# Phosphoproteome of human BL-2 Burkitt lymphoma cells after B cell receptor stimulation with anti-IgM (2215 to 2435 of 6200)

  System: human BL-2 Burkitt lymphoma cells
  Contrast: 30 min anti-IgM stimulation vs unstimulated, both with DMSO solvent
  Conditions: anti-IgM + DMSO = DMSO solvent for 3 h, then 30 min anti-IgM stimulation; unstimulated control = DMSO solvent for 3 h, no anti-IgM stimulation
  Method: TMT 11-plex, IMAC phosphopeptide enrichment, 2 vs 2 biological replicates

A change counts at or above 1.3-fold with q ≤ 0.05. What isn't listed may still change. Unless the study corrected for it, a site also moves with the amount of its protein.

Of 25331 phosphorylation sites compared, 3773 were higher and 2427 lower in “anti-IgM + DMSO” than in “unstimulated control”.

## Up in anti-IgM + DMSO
Biorientation of chromosomes in cell division protein 1-like 1 (BOD1L1 S1077) [Q8NFC6]: 2.1-fold; E3 ubiquitin-protein ligase Praja-1 (PJA1 S265) [Q8NG27]: 2.1-fold; Serine/threonine-protein kinase WNK1 (WNK1 S1959) [Q9H4A3]: 2.1-fold; Zinc finger CCCH domain-containing protein 14 (ZC3H14 S135) [Q6PJT7]: 2.1-fold; LIM domain and actin-binding protein 1 (LIMA1 T600) [Q9UHB6]: 2.1-fold; Lipolysis-stimulated lipoprotein receptor (LSR S646) [Q86X29]: 2.1-fold; Nuclear pore complex protein Nup98-Nup96 (NUP98 S1043) [P52948]: 2.1-fold; RNA polymerase-associated protein RTF1 homolog (RTF1 S77) [Q92541]: 2.1-fold; Myosin phosphatase Rho-interacting protein (MPRIP S619) [Q6WCQ1]: 2.1-fold; Spectrin beta chain, non-erythrocytic 1 (SPTBN1 T2328) [Q01082]: 2.1-fold; Trimethylguanosine synthase (TGS1 T187) [Q96RS0]: 2.1-fold; RNA-binding protein FUS (FUS Y468) [P35637]: 2.1-fold; Centrosomal protein of 55 kDa (CEP55 T26) [Q53EZ4]: 2.1-fold; Tyrosine-protein phosphatase non-receptor type 12 (PTPN12 S649) [Q05209]: 2.1-fold; Tyrosine-protein kinase SYK (SYK S379) [P43405]: 2.1-fold.
E3 ubiquitin-protein ligase TRIM13 (TRIM13 S275) [O60858]: 2.1-fold; Regulatory-associated protein of mTOR (RPTOR S722) [Q8N122]: 2.1-fold; Bcl-2-modifying factor (BMF S64) [Q96LC9]: 2.1-fold; 1-phosphatidylinositol 4,5-bisphosphate phosphodiesterase gamma-1 (PLCG1 Y1253) [P19174]: 2.1-fold; mRNA decay activator protein ZFP36L2 (ZFP36L2 S125) [P47974]: 2.1-fold; Ubiquitin carboxyl-terminal hydrolase 24 (USP24 Y2024) [Q9UPU5]: 2.1-fold; Ankyrin repeat domain-containing protein 17 (ANKRD17 S1607) [O75179]: 2.1-fold; Dual specificity mitogen-activated protein kinase kinase 4 (MAP2K4 S80) [P45985]: 2.1-fold; X-ray repair cross-complementing protein 6 (XRCC6 S6) [P12956]: 2.1-fold; Mitogen-activated protein kinase kinase kinase 21 (MAP3K21 T304) [Q5TCX8]: 2.1-fold; Alpha-taxilin (TXLNA S514) [P40222]: 2.1-fold; CCR4-NOT transcription complex subunit 3 (CNOT3 S291) [O75175]: 2.1-fold; Vigilin (HDLBP S468) [Q00341]: 2.1-fold; Breast cancer type 1 susceptibility protein (BRCA1 S335) [P38398]: 2.1-fold; Protein naked cuticle homolog 2 (NKD2 S216) [Q969F2]: 2.1-fold.
Protein PRRC2B (PRRC2B S1153) [Q5JSZ5]: 2.1-fold; 1-phosphatidylinositol 3-phosphate 5-kinase (PIKFYVE S105) [Q9Y2I7]: 2.1-fold; 1-phosphatidylinositol 4,5-bisphosphate phosphodiesterase gamma-1 (PLCG1 S1221) [P19174]: 2.1-fold; ADP-ribosylation factor-binding protein GGA2 (GGA2 S400) [Q9UJY4]: 2.1-fold; High affinity cAMP-specific and IBMX-insensitive 3',5'-cyclic phosphodiesterase 8A (PDE8A S429) [O60658]: 2.1-fold; Phosphatidylinositol 3,4,5-trisphosphate 5-phosphatase 1 (INPP5D T724) [Q92835]: 2.1-fold; Eukaryotic translation initiation factor 1 (EIF1 Y30) [P41567]: 2.1-fold; Zinc finger protein 638 (ZNF638 S383) [Q14966]: 2.1-fold; Transferrin receptor protein 1 (TFRC S24) [P02786]: 2.1-fold; Matrin-3 (MATR3 Y219) [P43243]: 2.1-fold; Nuclear pore complex protein Nup98-Nup96 (NUP98 S1816) [P52948]: 2.1-fold; [F-actin]-monooxygenase MICAL3 (MICAL3 S685) [Q7RTP6]: 2.1-fold; Arf-GAP with SH3 domain, ANK repeat and PH domain-containing protein 1 (ASAP1 S910) [Q9ULH1]: 2.1-fold; Histone acetyltransferase KAT6A (KAT6A S1104) [Q92794]: 2.1-fold; Nuclear pore complex protein Nup98-Nup96 (NUP98 S1034) [P52948]: 2.1-fold.
Calmodulin-regulated spectrin-associated protein 1 (CAMSAP1 S1099) [Q5T5Y3]: 2.1-fold; Lipase maturation factor 2 (LMF2 S682) [Q9BU23]: 2.1-fold; Tyrosine-protein kinase HCK (HCK S38) [P08631]: 2.1-fold; Disks large homolog 1 (DLG1 T578) [Q12959]: 2.1-fold; Phosphoprotein associated with glycosphingolipid-enriched microdomains 1 (PAG1 S50) [Q9NWQ8]: 2.1-fold; DENN domain-containing protein 1B (DENND1B S653) [Q6P3S1]: 2.1-fold; Protein capicua homolog (CIC S1082) [Q96RK0]: 2.1-fold; Polycomb complex protein BMI-1 (BMI1 S316) [P35226]: 2.1-fold; SWI/SNF complex subunit SMARCC2 (SMARCC2 T548) [Q8TAQ2]: 2.1-fold; Unconventional prefoldin RPB5 interactor 1 (URI1 S378) [O94763]: 2.1-fold; BTB/POZ domain-containing protein KCTD3 (KCTD3 S711) [Q9Y597]: 2.1-fold; Tyrosine-protein kinase SYK (SYK Y352) [P43405]: 2.1-fold; Rab3 GTPase-activating protein non-catalytic subunit (RAB3GAP2 S916) [Q9H2M9]: 2.1-fold; F-BAR domain only protein 1 (FCHO1 S386) [O14526]: 2.1-fold; Ubiquitin-associated protein 1 (UBAP1 S205) [Q9NZ09]: 2.1-fold.
Tyrosine-protein kinase SYK (SYK S350) [P43405]: 2.1-fold; Protein FAM8A1 (FAM8A1 S223) [Q9UBU6]: 2.1-fold; Arf-GAP with Rho-GAP domain, ANK repeat and PH domain-containing protein 1 (ARAP1 S1421) [Q96P48]: 2.1-fold; E3 SUMO-protein ligase RanBP2 (RANBP2 T1513) [P49792]: 2.1-fold; Ubiquitin carboxyl-terminal hydrolase 36 (USP36 S18) [Q9P275]: 2.1-fold; TNFAIP3-interacting protein 1 (TNIP1 S627) [Q15025]: 2.1-fold; Protein capicua homolog (CIC S2311) [Q96RK0]: 2.1-fold; Solute carrier family 12 member 6 (SLC12A6 S1029) [Q9UHW9]: 2.1-fold; Microtubule organization protein AKNA (AKNA S1159) [Q7Z591]: 2.1-fold; Ubiquitin-ribosomal protein eS31 fusion protein (RPS27A Y59) [P62979]: 2.1-fold; Palmitoyltransferase ZDHHC5 (ZDHHC5 S406) [Q9C0B5]: 2.1-fold; Zinc transporter 6 (SLC30A6 S382) [Q6NXT4]: 2.1-fold; Exophilin-5 (EXPH5 S1001 and/or S1008) [Q8NEV8]: 2.1-fold; A-kinase anchor protein 11 (AKAP11 S448) [Q9UKA4]: 2.1-fold; F-actin-uncapping protein LRRC16A (CARMIL1 S1068) [Q5VZK9]: 2.1-fold.
Protein MCM10 homolog (MCM10 S488) [Q7L590]: 2.1-fold; Proliferation marker protein Ki-67 (MKI67 S3253) [P46013]: 2.1-fold; Cyclin-dependent kinase 16 (CDK16 S480) [Q00536]: 2.1-fold; Oxysterol-binding protein-related protein 11 (OSBPL11 S286) [Q9BXB4]: 2.1-fold; Signal-transducing adaptor protein 2 (STAP2 Y250) [Q9UGK3]: 2.1-fold; Ribosomal biogenesis protein LAS1L (LAS1L S523) [Q9Y4W2]: 2.1-fold; Bromodomain-containing protein 4 (BRD4 Y599) [O60885]: 2.1-fold; Signal-transducing adaptor protein 1 (STAP1 S285) [Q9ULZ2]: 2.1-fold; Matrin-3 (MATR3 Y250) [P43243]: 2.1-fold; TBC1 domain family member 14 (TBC1D14 S142) [Q9P2M4]: 2.1-fold; Outer kinetochore KNL1 complex subunit KNL1 (KNL1 S60) [Q8NG31]: 2.1-fold; CD2-associated protein (CD2AP S582) [Q9Y5K6]: 2.1-fold; Myotubularin-related protein 5 (SBF1 S1142) [O95248]: 2.1-fold; Protein PRRC2C (PRRC2C T821) [Q9Y520]: 2.1-fold; Rho guanine nucleotide exchange factor 2 (ARHGEF2 T679) [Q92974]: 2.1-fold.
BMP-2-inducible protein kinase (BMP2K S728) [Q9NSY1]: 2.1-fold; TBC1 domain family member 14 (TBC1D14 S91) [Q9P2M4]: 2.1-fold; Target of Myb1 membrane trafficking protein (TOM1 S462) [O60784]: 2.1-fold; Coiled-coil domain-containing protein 124 (CCDC124 S194) [Q96CT7]: 2.1-fold; Zinc finger protein 521 (ZNF521 S608) [Q96K83]: 2.1-fold; Nucleoprotein TPR (TPR S646) [P12270]: 2.1-fold; Thioredoxin-related transmembrane protein 2 (TMX2 T283) [Q9Y320]: 2.1-fold; DNA (cytosine-5)-methyltransferase 1 (DNMT1 Y399) [P26358]: 2.1-fold; Engulfment and cell motility protein 1 (ELMO1 S341) [Q92556]: 2.1-fold; Protein PRRC1 (PRRC1 S254) [Q96M27]: 2.1-fold; Iron-responsive element-binding protein 2 (IREB2 S180) [P48200]: 2.1-fold; Uncharacterized protein C1orf198 (C1orf198 S289) [Q9H425]: 2.1-fold; Zinc finger C3H1 domain-containing protein (ZFC3H1 S352) [O60293]: 2.1-fold; Protein CDV3 homolog (CDV3 Y95) [Q9UKY7]: 2.1-fold; Holliday junction recognition protein (HJURP S211) [Q8NCD3]: 2.1-fold.
Zinc finger C3HC-type protein 1 (ZC3HC1 S359) [Q86WB0]: 2.1-fold; Cordon-bleu protein-like 1 (COBLL1 S438) [Q53SF7]: 2.1-fold; Target of Myb1 membrane trafficking protein (TOM1 S376) [O60784]: 2.1-fold; Interferon-inducible double-stranded RNA-dependent protein kinase activator A (PRKRA S22) [O75569]: 2.1-fold; ATP-dependent RNA helicase DDX3X (DDX3X S90) [O00571]: 2.1-fold; TBC1 domain family member 1 (TBC1D1 S235) [Q86TI0]: 2.1-fold.

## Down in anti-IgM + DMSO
E3 ubiquitin-protein ligase UHRF1 (UHRF1 S639) [Q96T88]: 1.7-fold; FACT complex subunit SPT16 (SUPT16H S1023 and/or S1027) [Q9Y5B9]: 1.7-fold; Abnormal spindle-like microcephaly-associated protein (ASPM S280) [Q8IZT6]: 1.7-fold; ETS-related transcription factor Elf-1 (ELF1 T191) [P32519]: 1.7-fold; Condensin complex subunit 1 (NCAPD2 T1339) [Q15021]: 1.7-fold; Serine/threonine-protein kinase PAK 2 (PAK2 S20) [Q13177]: 1.7-fold; Protein ELYS (AHCTF1 S2212) [Q8WYP5]: 1.7-fold; Zinc finger protein with KRAB and SCAN domains 8 (ZKSCAN8 S177) [Q15776]: 1.7-fold; M-phase inducer phosphatase 2 (CDC25B S89) [P30305]: 1.7-fold; RecQ-like DNA helicase BLM (BLM T171) [P54132]: 1.7-fold; La-related protein 4B (LARP4B S434) [Q92615]: 1.7-fold; DNA topoisomerase 2-beta (TOP2B S1441) [Q02880]: 1.7-fold; E3 SUMO-protein ligase RanBP2 (RANBP2 S21) [P49792]: 1.7-fold; E3 ubiquitin-protein ligase RBBP6 (RBBP6 S1347) [Q7Z6E9]: 1.7-fold; Centromere protein C (CENPC S62) [Q03188]: 1.7-fold; Protein 4.1 (EPB41 S555) [P11171]: 1.7-fold; Fizzy-related protein homolog (FZR1 S151) [Q9UM11]: 1.7-fold; Synapse-associated protein 1 (SYAP1 S313) [Q96A49]: 1.7-fold; Transcription factor Gibbin (AHDC1 S1187) [Q5TGY3]: 1.7-fold; E3 ubiquitin-protein ligase RAD18 (RAD18 S125) [Q9NS91]: 1.7-fold; Deubiquitinating protein VCPIP1 (VCPIP1 S994) [Q96JH7]: 1.7-fold; Run domain Beclin-1-interacting and cysteine-rich domain-containing protein (RUBCN S197) [Q92622]: 1.7-fold; Ataxin-2 (ATXN2 S888) [Q99700]: 1.7-fold; DNA topoisomerase 2-alpha (TOP2A T282) [P11388]: 1.7-fold; Septin-9 (SEPTIN9 T49) [Q9UHD8]: 1.7-fold; High mobility group nucleosome-binding domain-containing protein 5 (HMGN5 T31) [P82970]: 1.7-fold; Nuclear receptor corepressor 2 (NCOR2 S1253) [Q9Y618]: 1.7-fold; Constitutive coactivator of PPAR-gamma-like protein 1 (FAM120A S1023) [Q9NZB2]: 1.7-fold; N-alpha-acetyltransferase 10 (NAA10 S182) [P41227]: 1.7-fold; Glucocorticoid modulatory element-binding protein 1 (GMEB1 T373) [Q9Y692]: 1.7-fold.
Scaffold attachment factor B1 (SAFB S443) [Q15424]: 1.7-fold; Myb-binding protein 1A (MYBBP1A S1308) [Q9BQG0]: 1.7-fold; 1-phosphatidylinositol 3-phosphate 5-kinase (PIKFYVE S299) [Q9Y2I7]: 1.7-fold; Synaptotagmin-like protein 2 (SYTL2 S511) [Q9HCH5]: 1.7-fold; Msx2-interacting protein (SPEN T1140) [Q96T58]: 1.7-fold; Mitogen-activated protein kinase kinase kinase kinase 4 (MAP4K4 S842) [O95819]: 1.7-fold; Protein 4.1 (EPB41 T60) [P11171]: 1.7-fold; Ribonuclease H2 subunit B (RNASEH2B S296) [Q5TBB1]: 1.7-fold; RalBP1-associated Eps domain-containing protein 1 (REPS1 T694) [Q96D71]: 1.7-fold; Nucleolar protein 8 (NOL8 S432) [Q76FK4]: 1.7-fold; A-kinase anchor protein 9 (AKAP9 S33) [Q99996]: 1.7-fold; NK-tumor recognition protein (NKTR S320) [P30414]: 1.7-fold; Rho family-interacting cell polarization regulator 1 (RIPOR1 S401) [Q6ZS17]: 1.7-fold; Arf-GAP domain and FG repeat-containing protein 1 (AGFG1 S181) [P52594]: 1.7-fold; DDB1- and CUL4-associated factor 1 (DCAF1 S255) [Q9Y4B6]: 1.7-fold; Proliferation marker protein Ki-67 (MKI67 T1203) [P46013]: 1.7-fold; Protein C-ets-1 (ETS1 S273) [P14921]: 1.7-fold; Cordon-bleu protein-like 1 (COBLL1 S326) [Q53SF7]: 1.7-fold; Dual specificity tyrosine-phosphorylation-regulated kinase 1A (DYRK1A S127) [Q13627]: 1.7-fold; Liprin-alpha-3 (PPFIA3 S1164) [O75145]: 1.7-fold; Protein phosphatase EYA3 (EYA3 T268) [Q99504]: 1.7-fold; General transcription factor IIF subunit 1 (GTF2F1 S431) [P35269]: 1.7-fold; Signal recognition particle subunit SRP72 (SRP72 S616) [O76094]: 1.7-fold; RNA polymerase-associated protein RTF1 homolog (RTF1 S697) [Q92541]: 1.7-fold; Exocyst complex component 1 (EXOC1 S470) [Q9NV70]: 1.7-fold; Serine/arginine repetitive matrix protein 2 (SRRM2 T111) [Q9UQ35]: 1.7-fold; Dolichyl-diphosphooligosaccharide--protein glycosyltransferase subunit STT3B (STT3B S18) [Q8TCJ2]: 1.7-fold; Ankyrin repeat and KH domain-containing protein 1 (ANKHD1 S1670) [Q8IWZ3]: 1.7-fold; Cyclin-dependent kinase 11A (CDK11A S47) [Q9UQ88]: 1.7-fold; Akirin-1 (AKIRIN1 T72) [Q9H9L7]: 1.7-fold.
Microtubule-associated protein 4 (MAP4 S787) [P27816]: 1.7-fold; Transcription factor Sp2 (SP2 T192) [Q02086]: 1.7-fold; Regulator of cell cycle RGCC (RGCC S91) [Q9H4X1]: 1.7-fold; Spectrin beta chain, non-erythrocytic 1 (SPTBN1 S2341) [Q01082]: 1.7-fold; PR domain zinc finger protein 2 (PRDM2 T737) [Q13029]: 1.7-fold; Protein capicua homolog (CIC S2318) [Q96RK0]: 1.7-fold; C2 domain-containing protein 5 (C2CD5 T666) [Q86YS7]: 1.7-fold; ATPase family AAA domain-containing protein 5 (ATAD5 T590) [Q96QE3]: 1.7-fold; Inner nuclear membrane protein Man1 (LEMD3 T883) [Q9Y2U8]: 1.7-fold; Microtubule organization protein AKNA (AKNA S1173) [Q7Z591]: 1.7-fold; Transcription factor JunD (JUND S255) [P17535]: 1.7-fold; E3 ubiquitin-protein ligase RBX1 (RBX1 T9) [P62877]: 1.7-fold; Jupiter microtubule associated homolog 2 (JPT2 S97) [Q9H910]: 1.7-fold; Mitogen-activated protein kinase kinase kinase kinase 5 (MAP4K5 S434) [Q9Y4K4]: 1.7-fold; General transcription factor IIF subunit 1 (GTF2F1 S433) [P35269]: 1.7-fold; Fanconi anemia group J protein (BRIP1 S956) [Q9BX63]: 1.7-fold; Heterogeneous nuclear ribonucleoprotein A/B (HNRNPAB S242) [Q99729]: 1.7-fold; Transcription factor Sp1 (SP1 T651) [P08047]: 1.7-fold; A-kinase anchor protein 1, mitochondrial (AKAP1 S169) [Q92667]: 1.7-fold; Oxysterol-binding protein-related protein 11 (OSBPL11 S174) [Q9BXB4]: 1.7-fold; Zinc finger protein 516 (ZNF516 S926) [Q92618]: 1.7-fold; GRIP1-associated protein 1 (GRIPAP1 S666) [Q4V328]: 1.7-fold; Sodium/hydrogen exchanger 1 (SLC9A1 S602) [P19634]: 1.7-fold; Unconventional myosin-IXa (MYO9A S1223) [B2RTY4]: 1.7-fold; Serine/threonine-protein kinase haspin (HASPIN T97) [Q8TF76]: 1.7-fold; Protein ELYS (AHCTF1 T1257) [Q8WYP5]: 1.7-fold; Uncharacterized protein KIAA1143 (KIAA1143 S146) [Q96AT1]: 1.7-fold; FMR1-interacting protein NUFIP2 (NUFIP2 S212) [Q7Z417]: 1.7-fold; Intersectin-2 (ITSN2 S110) [Q9NZM3]: 1.7-fold; Serine/threonine-protein phosphatase 4 regulatory subunit 2 (PPP4R2 T173) [Q9NY27]: 1.7-fold.
Inner centromere protein (INCENP S481) [Q9NQS7]: 1.7-fold; EF-hand domain-containing protein D2 (EFHD2 S74) [Q96C19]: 1.7-fold; PRKR-interacting protein 1 (PRKRIP1 S3) [Q9H875]: 1.7-fold; Lamina-associated polypeptide 2, isoform alpha (TMPO T160) [P42166]: 1.7-fold; Dedicator of cytokinesis protein 8 (DOCK8 S451) [Q8NF50]: 1.7-fold; Kinetochore-associated protein DSN1 homolog (DSN1 S125) [Q9H410]: 1.7-fold; Transcriptional repressor p66-beta (GATAD2B T200) [Q8WXI9]: 1.7-fold; Serine/threonine-protein phosphatase 2A 56 kDa regulatory subunit epsilon isoform (PPP2R5E S32) [Q16537]: 1.7-fold; Gamma-adducin (ADD3 S442) [Q9UEY8]: 1.7-fold; Serine/threonine-protein kinase WNK1 (WNK1 S31) [Q9H4A3]: 1.7-fold; Pogo transposable element with KRAB domain (POGK S534) [Q9P215]: 1.7-fold; Histone-lysine N-methyltransferase SETDB1 (SETDB1 S1066) [Q15047]: 1.7-fold; Telomere-associated protein RIF1 (RIF1 S402) [Q5UIP0]: 1.7-fold; Prickle-like protein 2 (PRICKLE2 S571) [Q7Z3G6]: 1.7-fold; BMP-2-inducible protein kinase (BMP2K S14) [Q9NSY1]: 1.7-fold; Oxysterol-binding protein-related protein 8 (OSBPL8 T13) [Q9BZF1]: 1.7-fold; Microtubule-associated protein 4 (MAP4 T571) [P27816]: 1.7-fold; Rho GTPase-activating protein 24 (ARHGAP24 S396) [Q8N264]: 1.7-fold; ATP synthase mitochondrial F1 complex assembly factor 1 (ATPAF1 S40) [Q5TC12]: 1.7-fold; Nuclear body protein SP140 (SP140 T304) [Q13342]: 1.7-fold.